# FEM1B Protein fem-1 homolog B, Homo sapiens

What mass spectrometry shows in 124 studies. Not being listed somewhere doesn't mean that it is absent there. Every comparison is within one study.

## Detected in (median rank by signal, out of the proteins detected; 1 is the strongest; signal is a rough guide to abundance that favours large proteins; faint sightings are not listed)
- cardiac organoids; #620 of 6600 (1 study)
- trophectoderm-like cells; #760 of 8600 (1 study)
- head and neck squamous cell carcinoma tumor; #2200 of 9200 (1 study)
- Flp-In 293 cells; #3000 of 7700 (1 study)
- HT-29 cells; #3300 of 8300 (2 studies, 1500 to 5000)
- left ventricle; #2300 of 3800 (1 study)
- K029A cells; #3100 of 6600 (1 study)
- PANC-1 cells; #3600 of 8600 (1 study)
- Flp-In T-REx 293 cells; #3600 of 8300 (1 study)
- 2-cell embryo; #3200 of 6100 (1 study)
- MEL202 R625G-DEG cells; #3700 of 7900 (1 study)
- HEK293 Flp-In cells; #3900 of 8400 (1 study)
- NBL-S cells; #2600 of 3900 (1 study)
- HL-60 cells; #3300 of 5900 (1 study)
- KBM-7 cells; #3900 of 7500 (1 study)
- HCT116 cells; #4200 of 8700 (5 studies, 4100 to 6200)
- HAP1 cells; #4100 of 8100 (4 studies, 2300 to 6100)
- D283 Med cells; #4500 of 9600 (1 study)
- A549 cells (Homo sapiens with Influenza A virus); #4300 of 8800 (2 studies, 4200 to 4400)
- low-grade serous ovarian carcinoma cell lines; #3500 of 5500 (1 study)
- HaCaT cells (Homo sapiens with Human alphaherpesvirus 1); #3600 of 5800 (1 study)
- MM.1S cells; #4200 of 7600 (2 studies, 3600 to 4700)
- A375 cells; #4500 of 8500 (2 studies, 4300 to 4700)
- 1BR3-hTERT cells; #4300 of 7400 (1 study)
- germinal vesicle oocytes; #3900 of 6000 (1 study)
- HT-1080 cells; #4600 of 8500 (2 studies, 3800 to 5500)
- SCaBER cells; #3700 of 5400 (1 study)
- WM239A cells; #4300 of 7200 (1 study)
- U2OS cells; #4500 of 7600 (5 studies, 4200 to 6900)
- HEK293T cells; #4500 of 7700 (8 studies, middle half 4100 to 5000)
- 1321N1 cells; #5300 of 11000 (1 study)
- A549-ACE2 cells; #4100 of 6300 (1 study)
- SW480 cells; #4800 of 8500 (2 studies, 4300 to 5200)
- A549 cells; #4700 of 8300 (2 studies, 4400 to 5000)
- organotypic epidermis; #4200 of 6700 (1 study)
- A549-ACE2 cells (Homo sapiens with Severe acute respiratory syndrome coronavirus 2); #4100 of 6300 (1 study)
- LNCaP cells; #4200 of 6300 (1 study)
- SNU-C5 cells (Homo sapiens with Escherichia coli); #5000 of 9100 (1 study)
- SNU-C5 cells; #4700 of 8000 (1 study)
- fibroblasts (Homo sapiens with Murine respirovirus); #4500 of 7300 (1 study)
- OV231 cells; #4600 of 7200 (1 study)
- LNCaP AI cells; #4400 of 6700 (1 study)
- K562 cells; #4600 of 7300 (3 studies, 3800 to 4800)
- EBC-1 cells; #4500 of 7100 (1 study)
- fibroblasts; #4600 of 7300 (1 study)
- MCF7 cells; #4500 of 7000 (2 studies, 4000 to 5100)
- induced pluripotent stem cells; #5100 of 8800 (4 studies, 3900 to 6600)
- OVCAR-3 cells; #5100 of 8700 (2 studies, 4100 to 6000)
- embryonic stem cells; #5200 of 9000 (1 study)
- TEX cells; #4600 of 6800 (1 study)
- HEK293 cells; #5300 of 8900 (6 studies, 4900 to 5900)
- cancer cell lines; #4600 of 6600 (1 study)
- lymphoma cell lines; #5400 of 9100 (1 study)
- NALM-6 cells; #5100 of 8100 (1 study)
- placenta barrier model; #4800 of 7000 (1 study)
- OCI-Ly1 cells; #5200 of 7900 (1 study)
- T-REx-293 cells; #5500 of 8900 (1 study)
- SK-MEL-2 cells; #5300 of 8000 (1 study)
- LPS141 cells; #5400 of 8200 (1 study)
- SK-MEL-147 cells; #5300 of 8000 (1 study)
- HaCaT cells; #5500 of 8400 (3 studies, 3600 to 6000)
- foreskin fibroblasts; #5700 of 9000 (1 study)
- SK-MEL-28 cells; #6300 of 11000 (1 study)
- Jurkat cells; #5600 of 8400 (2 studies, 4800 to 6300)
- SH-SY5Y cells; #5900 of 9400 (3 studies, 5200 to 6700)
- SW620 cells; #5400 of 7900 (1 study)
- MDA-MB-231 cells; #5900 of 9400 (3 studies, 5100 to 6600)
- MDA-MB-468 cells; #6400 of 11000 (1 study)
- ARPE-19 cells; #5800 of 8300 (1 study)
- PSN1 cells; #6000 of 8900 (1 study)
- embryoid bodies; #6400 of 9500 (1 study)
- LS180 cells; #7100 of 11000 (1 study)
- Huh7 cells; #7200 of 11000 (1 study)
- iPSC-derived cardiomyocytes; #7400 of 11000 (1 study)

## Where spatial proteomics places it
- cytosol, including cytoskeleton; HCC827 cells, NCI-H322 cells, U251 cells
- mitochondrion (UniProt gives cytoplasm and nucleus); Flp-In 293 cells, HEK293 cells

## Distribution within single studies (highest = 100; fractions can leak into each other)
- HCC1937 cells 100, HCC1954 cells 75, LCC2 cells 71, MCF7 cells 60, down to HCC70 cells 48
- fractions of HEK293T cells: REEP5-positive ER membrane vesicles 100, microsomes 37, whole 36

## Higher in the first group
- human A375 melanoma cells | CR-1-31-B (10 nM, 36 h) vs DMSO | 1.7x (n=4)
- human HEK293T cells | MLN4924 (2 µM, 6 h) vs DMSO | 1.7x (n=3)
- human HEK293T cells | MLN4924 (2 µM, 24 h) vs DMSO | 2.8x (n=3)
- human HEK293T cells | chronic heat stress 39 °C for 1 day vs 37 °C, wild type | 2.9x (n=3)
- human HEK293T cells | chronic heat stress 39 °C for 4 days vs 37 °C, wild type | 2.1x (n=3)
- human HEK293T cells | chronic heat stress 39 °C for 4 days vs 37 °C, Hsp90α knockout | 1.9x (n=3)
- human induced pluripotent stem cells 201B7 vs human dermal fibroblasts HDF1388 in culture | iPSC 201B7 vs parental dermal fibroblasts | 3x (n=3)
- human KOLF2.1J iPSCs differentiated into neurons in culture | day 10 of neuronal differentiation vs undifferentiated iPSCs | 1.7x (n=5)
- human KOLF2.1J iPSCs differentiated into neurons in culture | day 14 of neuronal differentiation vs undifferentiated iPSCs | 1.6x (n=5)
- human KOLF2.1J iPSCs differentiated into neurons in culture | day 21 of neuronal differentiation vs undifferentiated iPSCs | 1.6x (n=5)
- human KOLF2.1J iPSCs differentiated into neurons in culture | day 28 of neuronal differentiation vs undifferentiated iPSCs | 1.6x (n=5)
- human MDA-MB-231 breast cancer cells | PLXNB2 siRNA knockdown vs control siRNA, both as clusters | 1.6x (n=3)
- human MiaPaCa-2 pancreatic cancer cells | WEHI-092 (10 µM, 24 h) vs DMSO | 1.5x (n=5)
- human induced pluripotent stem cell-derived retinal pigment epithelium monolayers | 12 h after enzymatic dissociation vs undissociated monolayer | 1.7x (n=3)
- in vitro differentiated human SGBS adipocytes | 10 µM TCBPA vs DMSO (8 days) | 1.6x (n=4)
- human UM-Chor1 chordoma cells expressing Cas9 | TBXT-inhibiting DARPin D4 vs control DARPin E3_5, both with non-targeting sgRNA | 1.9x (n=3)
- human UM-Chor1 chordoma cells expressing Cas9 | TBXT-inhibiting DARPin D4 vs control DARPin E3_5, both with IGFBP3 knockout | 1.5x (n=3)

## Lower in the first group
- human 22Rv1 prostate cancer cells vs human RWPE-1 benign prostate epithelial cells | 22Rv1 prostate cancer cells vs benign RWPE-1 cells, both in MEM | 2.3x (n=3)
- human Calu-3 cells | SARS-CoV-2 infection (24 h) vs mock | 1.4x (n=3)
- cultured human cells | covalent PIN1 inhibitor CL41 vs DMSO | 1.4x (n=2)
- cultured human cells (FamC set) | Torin vs DMSO | 1.4x (n=4)
- cultured human cells (FamC set) | Torin plus CK2 inhibitor vs Torin alone | 1.4x (n=4)
- embryoid bodies differentiated from human HS980 embryonic stem cells vs human HS980 embryonic stem cells | embryoid body differentiation vs undifferentiated stem cells | 1.5x (n=3)
- crude chromatin fraction of human HEK293 cells | heat shock followed by recovery vs control | 1.7x (n=3)
- human HEK293 cells | BI03058451 (1 µM, 24 h) vs DMSO | 1.5x (n=3)
- human HEK293 cells | cycloheximide (100 µg/ml, 24 h) vs DMSO | 1.4x (n=3)
- human HEK293 cells | CC-885 (1 µM, 24 h) vs DMSO | 1.3x (n=3)
- human HEK cells with inducible His-tagged SPG7 | doxycycline-induced SPG7 E409Q vs uninduced (DMSO) | 1.5x (n=5)
- human HEK293T cells | DMAC1 knockout vs wild type | 10x (n=3)
- human HFFF-TERT fibroblasts | vaccinia virus 12 h vs 18 h mock | 1.4x (n=3)
- human HFFF-TERT fibroblasts | vaccinia virus 18 h vs 18 h mock | 1.6x (n=3)
- induced hepatocytes differentiated from human iPSCs in culture vs human induced pluripotent stem cells | induced hepatocytes vs iPSCs, both control | quantified only in iPSC control (n=5)
- human iPSC-derived (KOLF2.1J) neurons differentiated for 21 days | H1N1 (MOI 5, 5 days) vs mock infection | 1.8x (n=3)
- human iPSC-derived (KOLF2.1J) neurons differentiated for 21 days | HSV-1 (MOI 1, 5 days) vs mock infection | quantified only in mock 5 d (n=3)
- human LNCaP prostate cancer cells vs human RWPE-1 benign prostate epithelial cells | LNCaP prostate cancer cells vs benign RWPE-1 cells, both in MEM | 2.4x (n=3)
- human LNCaP cells | compound T (48 h) vs DMSO | quantified only in LNCaP DMSO (n=3)
- human MCF7 breast cancer cells | tamoxifen-resistant (TAMR) vs parental, both serum-starved and unstimulated | 2.3x (n=3)
- human MDA-MB-231 breast cancer cells | CD44 siRNA knockdown vs control | 1.7x (n=3)
- human MOLM-14 acute myeloid leukemia cells | 100 nM crenolanib vs DMSO control | 1.5x (n=3)
- human MOLM-14 acute myeloid leukemia cells | crenolanib plus HPI-1 combination vs DMSO control | 1.3x (n=3)
- human MV4-11 leukemia cells | PROTAC 43 (100 nM, 5 h) vs DMSO | 2x (n=4)
- human PANC-1 pancreatic cancer cells | PRLX-93936 (500 nM, 10 h) vs DMSO | 1.8x (n=3)
- human PaTu-8902 pancreatic cancer cells | 500 nM brequinar (7 days) vs DMSO | 1.8x (n=3)
- human PaTu-8902 pancreatic cancer cells | 5 uM brequinar (7 days) vs DMSO | 2.2x (n=3)
- human PaTu-8988T pancreatic cancer cells | 5 uM brequinar (24 h) vs DMSO | 1.4x (n=3)
- human PC3 prostate cancer cells vs human RWPE-1 benign prostate epithelial cells | PC3 prostate cancer cells vs benign RWPE-1 cells, both in MEM | 2.4x (n=3)
- human PC3 cells | compound T (48 h) vs DMSO | quantified only in PC3 DMSO (n=3)
- human ReNcell neural stem cells differentiated into neurons | day 3 vs day 0 of neuronal induction, 2D culture | 1.4x (n=2)
- human SW1222 colorectal cancer cells | hypoxia vs normoxia, both at pH 6.4 | 3.4x (n=3)
- human SW1222 colorectal cancer cells | acidic pH 6.4 vs pH 7.4, both in hypoxia | 2.6x (n=3)
- PMA-differentiated human THP-1 macrophages | MVA infection (4 h) vs mock-infected (4 h) | 2.2x (n=2)
- PMA-differentiated human THP-1 macrophages | MVA infection (12 h) vs mock-infected (12 h) | 4.1x (n=2)
- PMA-differentiated human THP-1 macrophages | MVA infection with cytosine arabinoside (12 h) vs mock-infected (12 h) | 4x (n=2)
- human U251 glioblastoma cells under continuous temozolomide treatment | temozolomide for 3 days vs untreated | 1.5x (n=5)

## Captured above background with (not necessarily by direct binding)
- APEX2 proximity-labelling streptavidin pull-downs from human HEK293 Flp-In T-REx cells | APEX2-ULK1 vs APEX2 alone, both with non-targeting siRNA | 5.3x (n=3)
- APEX2 proximity-labelling streptavidin pull-downs from human HEK293 Flp-In T-REx cells | APEX2-ULK1 vs APEX2 alone, both with FIP200 siRNA | 3.4x (n=3)
- pull-downs with recombinant K57A-Rlig1 from lysates of human HEK293 Rlig1-knockout cells vs pull-downs with beads alone from lysates of human HEK293 Rlig1-knockout cells | K57A-Rlig1 pull-down vs bead control, unstressed cells | quantified only in K57A-Rlig1 (n=3)
- Strep-Tactin pull-downs from human HEK293T cell lysate | H1.2 pull-down vs empty beads | quantified only in H1.2 (n=3)
- Strep-Tactin pull-downs from human HEK293T cell lysate | ubiquitin pull-down vs empty beads | quantified only in ubiquitin (n=3)
- Strep-tag pull-downs from human HEK293T cell lysate with recombinant H1.2 bait vs Strep-tag pull-downs from human HEK293T cell lysate with no bait protein | H1.2 pull-down vs beads only | quantified only in H1.2 wild-type (n=3)
- Strep-Tactin pull-downs from human HEK293T whole cell extract | Strep-tagged ubiquitin pull-down vs empty beads | quantified only in Ub wild type (n=3)
- anti-FLAG/STREP affinity purifications from human HEK293T cells | FLAG-STREP-Elongin-C/MYC-Elongin-B pull-down vs FLAG-STREP empty vector pull-down | quantified only in Elongin-C bait (n=3)
- Strep-Tactin pull-downs from human HEK293T cells | AKAP2 pull-down vs empty vector pull-down | quantified only in AKAP2 bait (n=3)
- APEX2 proximity-labelling streptavidin pull-downs from human U2OS Flp-In T-REx cells expressing mitochondria-anchored FRB-FIS1 | APEX2-ULK1 wild type vs APEX2 alone, both tethered to mitochondria | 6x (n=3)
- APEX2 proximity-labelling streptavidin pull-downs from human U2OS Flp-In T-REx cells expressing mitochondria-anchored FRB-FIS1 | APEX2-ULK1-K46I vs APEX2 alone, both tethered to mitochondria | 6.4x (n=3)